**Protein abundance in an ST1421 Escherichia coli clinical isolate (FI19) under ciprofloxacin, wild type and recA mutant combined (1 to 235 of 1651)**

FI19 is a clinical E. coli isolate of sequence type ST1421 from a collection spanning different quinolone-resistance phenotypes. Both the wild type and an engineered recA deletion mutant were exposed for 1 hour in LB broth to ciprofloxacin at the wild-type minimal inhibitory concentration, and their whole-cell proteomes are combined here. RecA is needed to switch on the SOS DNA-repair response that ciprofloxacin-induced DNA breaks normally trigger.

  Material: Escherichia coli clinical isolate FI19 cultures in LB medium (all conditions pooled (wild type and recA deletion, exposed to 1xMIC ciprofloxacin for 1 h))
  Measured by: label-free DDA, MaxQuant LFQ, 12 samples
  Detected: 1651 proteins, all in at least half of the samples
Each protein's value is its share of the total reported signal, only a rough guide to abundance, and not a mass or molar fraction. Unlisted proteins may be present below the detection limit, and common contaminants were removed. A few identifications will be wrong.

ECFI19_03924 (elongation factor Tu): 2.1%; rpsP (30S ribosomal protein S16): 1.6%; rplC (50S ribosomal protein L3): 1.5%; rplE (50S ribosomal protein L5): 1.4%; rpsE (30S ribosomal protein S5): 1.4%; hupA (DNA-binding protein HU-alpha): 1.4%; rplA (50S ribosomal protein L1): 1.3%; grcA (Autonomous glycyl radical cofactor GrcA): 1.3%; rplJ (50S ribosomal protein L10): 1.2%; rplF (50S ribosomal protein L6): 1.2%; gapA (Glyceraldehyde-3-phosphate dehydrogenase): 1.1%; rplK (50S ribosomal protein L11): 1.1%; rpsG (30S ribosomal protein S7): 1%; FAZ83_05170 (Phosphopyruvate hydratase): 0.97%; rpsA (30S ribosomal protein S1): 0.94%; pflB (Formate C-acetyltransferase): 0.92%; groL (Chaperonin GroEL): 0.9%; FAZ83_16760 (Trigger factor): 0.87%; rplY (50S ribosomal protein L25): 0.87%; rpsF (30S ribosomal protein S6): 0.86%; rplD (50S ribosomal protein L4): 0.85%; rplX (50S ribosomal protein L24): 0.85%; rplI (50S ribosomal protein L9): 0.84%; rpsB (30S ribosomal protein S2): 0.83%; fusA (Elongation factor G): 0.81%; rplS (50S ribosomal protein L19): 0.79%; rpmB (50S ribosomal protein L28): 0.77%; rplV (50S ribosomal protein L22): 0.76%; rpsJ (30S ribosomal protein S10): 0.76%.
tsf (Elongation factor Ts): 0.72%; rpmC (50S ribosomal protein L29): 0.68%; rplO (50S ribosomal protein L15): 0.67%; rplB (50S ribosomal protein L2): 0.66%; malE (Maltose/maltodextrin ABC transporter substrate-binding protein MalE): 0.66%; FAZ83_06040 (Phosphoglycerate kinase): 0.66%; rpsH (30S ribosomal protein S8): 0.64%; rplQ (50S ribosomal protein L17): 0.6%; groES (Co-chaperone GroES): 0.6%; prfB (Peptide chain release factor 2): 0.59%; aspA (Aspartate ammonia-lyase): 0.59%; rpsD (30S ribosomal protein S4): 0.57%; rpsC (30S ribosomal protein S3): 0.56%; rpsS (30S ribosomal protein S19): 0.56%; dnaK (Molecular chaperone DnaK): 0.53%; rpsQ (30S ribosomal protein S17): 0.52%; FAZ83_23035 (PTS glucose transporter subunit IIA): 0.52%; rplN (50S ribosomal protein L14): 0.51%; cspE (Transcription antiterminator/RNA stability regulator CspE): 0.49%; rplL (50S ribosomal protein L7/L12): 0.48%; FAZ83_20885 (DNA-binding transcriptional regulator H-NS): 0.48%; FAZ83_15965 (Inorganic diphosphatase): 0.46%; rpmD (50S ribosomal protein L30): 0.45%; atpD (F0F1 ATP synthase subunit beta): 0.45%; rpmG (50S ribosomal protein L33): 0.44%; rplR (50S ribosomal protein L18): 0.43%; fbaA (Class II fructose-bisphosphate aldolase): 0.42%; rpoA (DNA-directed RNA polymerase subunit alpha): 0.41%; ptsH (Phosphocarrier protein Hpr): 0.4%.
rpsM (30S ribosomal protein S13): 0.39%; rplM (50S ribosomal protein L13): 0.37%; rpsR (30S ribosomal protein S18): 0.36%; deoD (Purine-nucleoside phosphorylase): 0.36%; rpsK (30S ribosomal protein S11): 0.35%; ahpC (Alkyl hydroperoxide reductase subunit C): 0.35%; rpsI (30S ribosomal protein S9): 0.35%; rpsU (30S ribosomal protein S21): 0.34%; rpsN (30S ribosomal protein S14): 0.32%; rpsT (30S ribosomal protein S20): 0.32%; ribE (6,7-dimethyl-8-ribityllumazine synthase): 0.32%; ompA (Porin OmpA): 0.32%; tpiA (Triose-phosphate isomerase): 0.32%; lpdA (Dihydrolipoyl dehydrogenase): 0.32%; dps (DNA starvation/stationary phase protection protein Dps): 0.32%; skp (Molecular chaperone Skp): 0.32%; aceE (Pyruvate dehydrogenase (Acetyl-transferring), homodimeric type): 0.31%; fis (DNA-binding transcriptional regulator Fis): 0.31%; zapB (Septal ring assembly protein ZapB): 0.31%; rplU (50S ribosomal protein L21): 0.31%; aceF (Acetyltransferase component of pyruvate dehydrogenase complex): 0.3%; adhE (Bifunctional acetaldehyde-CoA/alcohol dehydrogenase): 0.3%; acpP (Acyl carrier protein): 0.29%; ftnA (Non-heme ferritin): 0.29%; fabG (3-oxoacyl-ACP reductase FabG): 0.29%; rpmF (50S ribosomal protein L32): 0.28%; ansB (L-asparaginase 2): 0.28%; FAZ83_14490 (Uridine phosphorylase): 0.27%; atpA (F0F1 ATP synthase subunit alpha): 0.27%.
FAZ83_00830 (Acetate kinase): 0.27%; rplT (50S ribosomal protein L20): 0.26%; atpC (F0F1 ATP synthase subunit epsilon): 0.26%; hupB (DNA-binding protein HU-beta): 0.25%; FAZ83_20270 (Thiol peroxidase): 0.25%; fabZ (3-hydroxyacyl-ACP dehydratase FabZ): 0.24%; atpH (F0F1 ATP synthase subunit delta): 0.23%; rplP (50S ribosomal protein L16): 0.23%; sodB (Superoxide dismutase): 0.22%; yajO (1-deoxyxylulose-5-phosphate synthase YajO): 0.22%; fabI (Enoyl-ACP reductase FabI): 0.21%; accB (Acetyl-CoA carboxylase biotin carboxyl carrier protein): 0.21%; FAZ83_16935 (YbaB/EbfC family nucleoid-associated protein): 0.21%; gpmM (2,3-bisphosphoglycerate-independent phosphoglycerate mutase): 0.21%; gpmA (2,3-diphosphoglycerate-dependent phosphoglycerate mutase): 0.2%; FAZ83_02925 (Pyruvate kinase I): 0.2%; lysS (Lysine--tRNA ligase): 0.2%; FAZ83_16950 (Adenylate kinase): 0.2%; rho (Transcription termination factor Rho): 0.2%; nusG (Transcription termination/antitermination protein NusG): 0.19%; rpoC (DNA-directed RNA polymerase subunit beta): 0.19%; sspA (Stringent starvation protein A): 0.18%; tkt (Transketolase): 0.18%; fabF (Beta-ketoacyl-ACP synthase II): 0.18%; FAZ83_16925 (Adenine phosphoribosyltransferase): 0.18%; ftsZ (Cell division protein FtsZ): 0.18%; htpG (Molecular chaperone HtpG): 0.18%; infA (Translation initiation factor IF-1): 0.18%; infB (Translation initiation factor IF-2): 0.18%.
infC (Translation initiation factor IF-3): 0.17%; FAZ83_08455 (Xanthine phosphoribosyltransferase): 0.17%; deoC (Deoxyribose-phosphate aldolase): 0.17%; secB (Protein-export chaperone SecB): 0.17%; tamB (Autotransporter assembly complex protein TamB): 0.17%; ECFI19_02322 (predicted IS186/IS421 transposase): 0.17%, seen in 11 of 12; FAZ83_07620 (Uracil phosphoribosyltransferase): 0.16%; pckA (Phosphoenolpyruvate carboxykinase (ATP)): 0.16%; pnp (Polyribonucleotide nucleotidyltransferase): 0.16%; FAZ83_17515 (DUF496 family protein): 0.16%; rpoZ (DNA-directed RNA polymerase subunit omega): 0.16%; tal (Transaldolase): 0.16%; FAZ83_09830 (Succinate dehydrogenase/fumarate reductase iron-sulfur subunit): 0.16%; secD (Protein translocase subunit SecD): 0.15%; proS (Proline--tRNA ligase): 0.15%; cydA (Cytochrome ubiquinol oxidase subunit I): 0.15%; FAZ83_22845 (NADP-dependent isocitrate dehydrogenase): 0.15%; gndA (NADP-dependent phosphogluconate dehydrogenase): 0.15%; FAZ83_09185 (Glucose-6-phosphate isomerase): 0.15%; arcA (Two-component system response regulator ArcA): 0.15%; fkpA (FKBP-type peptidyl-prolyl cis-trans isomerase): 0.15%; FAZ83_25580 (Nucleoside-specific channel-forming protein Tsx): 0.14%; typA (Ribosome-dependent GTPase TypA): 0.14%; accA (Acetyl-CoA carboxylase carboxyl transferase subunit alpha): 0.14%; tdcE (2-ketobutyrate formate-lyase/pyruvate formate-lyase): 0.14%; FAZ83_11285 (Peptidylprolyl isomerase): 0.14%; nudK (GDP-mannose pyrophosphatase NudK): 0.14%; FAZ83_06575 (Ribosome recycling factor): 0.14%; purA (Adenylosuccinate synthase): 0.14%.
hfq (RNA chaperone Hfq): 0.14%; guaB (IMP dehydrogenase): 0.14%; rpoB (DNA-directed RNA polymerase subunit beta): 0.13%; clpP (ATP-dependent Clp endopeptidase proteolytic subunit ClpP): 0.13%; luxS (S-ribosylhomocysteine lyase): 0.13%; stpA (DNA-binding protein StpA): 0.13%; FAZ83_07985 (Nucleoside-diphosphate kinase): 0.13%; FAZ83_00825 (Phosphate acetyltransferase): 0.13%; rpmA (50S ribosomal protein L27): 0.13%; mdoH (Glucans biosynthesis glucosyltransferase MdoH): 0.13%; dapD (2,3,4,5-tetrahydropyridine-2,6-dicarboxylate N-succinyltransferase): 0.12%; efp (Elongation factor P): 0.12%; gcvT (Glycine cleavage system aminomethyltransferase GcvT): 0.12%; trpS (Tryptophan--tRNA ligase): 0.12%; raiA (Ribosome-associated translation inhibitor RaiA): 0.12%; ihfB (Integration host factor subunit beta): 0.12%; clpB (ATP-dependent chaperone ClpB): 0.12%; glpQ (Glycerophosphodiester phosphodiesterase): 0.12%; ptsI (Phosphoenolpyruvate-protein phosphotransferase PtsI): 0.12%; FAZ83_02245 (RidA family protein): 0.12%; nusB (Transcription antitermination factor NusB): 0.11%; lpcA (D-sedoheptulose 7-phosphate isomerase): 0.11%; FAZ83_09360 (Single-stranded DNA-binding protein SSB1): 0.11%; manX (PTS mannose transporter subunit IIAB): 0.11%; rbsB (Ribose ABC transporter substrate-binding protein RbsB): 0.11%; fabB (Beta-ketoacyl-ACP synthase I): 0.11%; deoB (Phosphopentomutase): 0.11%; hinT (Purine nucleoside phosphoramidase): 0.11%; pyrG (CTP synthase (Glutamine hydrolyzing)): 0.11%.
malP (Maltodextrin phosphorylase): 0.11%; FAZ83_18805 (Ribose-phosphate pyrophosphokinase): 0.11%; FAZ83_25510 (DUF1040 family protein): 0.11%; nuoE (NADH-quinone oxidoreductase subunit NuoE): 0.11%; malK (Maltose/maltodextrin ABC transporter ATP-binding protein MalK): 0.11%; FAZ83_16710 (YajQ family cyclic di-GMP-binding protein): 0.11%; malM (Maltose operon protein MalM): 0.11%; FAZ83_08150 (Serine hydroxymethyltransferase): 0.11%; accD (Acetyl-CoA carboxylase, carboxyltransferase subunit beta): 0.1%; katG (Catalase/peroxidase HPI): 0.1%; mdh (Malate dehydrogenase): 0.1%; gltX (Glutamate--tRNA ligase): 0.1%; accC (Acetyl-CoA carboxylase biotin carboxylase subunit): 0.099%; atpG (F0F1 ATP synthase subunit gamma): 0.098%; bamC (Outer membrane protein assembly factor BamC): 0.098%; hslU (HslU--HslV peptidase ATPase subunit): 0.097%; ribB (3,4-dihydroxy-2-butanone-4-phosphate synthase): 0.097%; maoP (Macrodomain Ori organization protein MaoP): 0.096%; FAZ83_21865 (Glutamate--ammonia ligase): 0.096%; FAZ83_05045 (Rod shape-determining protein): 0.096%; minD (Septum site-determining protein MinD): 0.096%; pheT (Phenylalanine--tRNA ligase subunit beta): 0.095%; pyrH (UMP kinase): 0.094%; FAZ83_04625 (DEAD/DEAH family ATP-dependent RNA helicase): 0.094%; uspG (Universal stress protein UspG): 0.094%; osmE (Osmotically-inducible lipoprotein OsmE): 0.094%; FAZ83_16775 (Lon protease): 0.093%; asnS (Asparagine--tRNA ligase): 0.093%; FAZ83_07530 (Thioredoxin-dependent thiol peroxidase): 0.092%.
yhbY (Ribosome assembly RNA-binding protein YhbY): 0.092%; yfeX (Porphyrinogen peroxidase): 0.092%; yajC (Preprotein translocase subunit YajC): 0.091%; serS (Serine--tRNA ligase): 0.09%; ygiW (OB fold stress tolerance protein YgiW): 0.09%; frdA (Fumarate reductase (Quinol) flavoprotein subunit): 0.089%; FAZ83_16770 (ATP-dependent Clp protease ATP-binding subunit ClpX): 0.089%; FAZ83_03245 (DUF945 domain-containing protein): 0.088%; recA (Recombinase RecA): 0.088%, seen in 6 of 12; FAZ83_23335 (Bacterioferritin): 0.087%; tolC (Outer membrane channel protein TolC): 0.085%; ppiB (Peptidylprolyl isomerase B): 0.085%; FAZ83_02035 (KHG/KDPG aldolase): 0.085%; slyB (Outer membrane lipoprotein SlyB): 0.085%; FAZ83_23150 (Peptide deformylase): 0.085%; FAZ83_03040 (Grx4 family monothiol glutaredoxin): 0.085%; grpE (Nucleotide exchange factor GrpE): 0.085%; FAZ83_24295 (YibL family ribosome-associated protein): 0.084%; speB (Agmatinase): 0.084%; dapA (4-hydroxy-tetrahydrodipicolinate synthase): 0.084%; greA (Transcription elongation factor GreA): 0.083%; minE (Cell division topological specificity factor MinE): 0.082%; wrbA (NAD(P)H:quinone oxidoreductase): 0.081%; kdsA (3-deoxy-8-phosphooctulonate synthase): 0.081%; suhB (Inositol-1-monophosphatase): 0.081%; FAZ83_02015 (Pyruvate kinase II): 0.079%; ahpF (Alkyl hydroperoxide reductase subunit F): 0.079%; ompW (Outer membrane protein OmpW): 0.079%; aroK (Shikimate kinase AroK): 0.079%.
FAZ83_01125 (Ribonucleoside-diphosphate reductase 1 subunit beta): 0.077%; rfaD (ADP-glyceromanno-heptose 6-epimerase): 0.077%; metK (Methionine adenosyltransferase): 0.077%.

Elongation factor Tu and many ribosomal proteins lead the list, together with the nucleoid proteins HU-alpha and H-NS and the cold-shock protein CspE. The stress-inducible glycyl radical cofactor GrcA also ranks near the top. The list mixes wild-type and recA-deleted cells.